== LOC107888724, NADPH-dependent aldo-keto reductase, chloroplastic, Gossypium hirsutum ==

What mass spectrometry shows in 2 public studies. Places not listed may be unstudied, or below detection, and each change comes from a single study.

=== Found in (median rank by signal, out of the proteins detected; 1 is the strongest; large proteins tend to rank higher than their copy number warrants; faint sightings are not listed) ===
* mature pollen; #190 of 4400 (1 study)
* pollen, tetrad stage; #280 of 4400 (1 study)
* pollen, uninucleate microspore stage; #370 of 4400 (1 study)
* pollen, binucleate microspore stage; #380 of 4500 (1 study)
* pollen; #260 of 810 (1 study)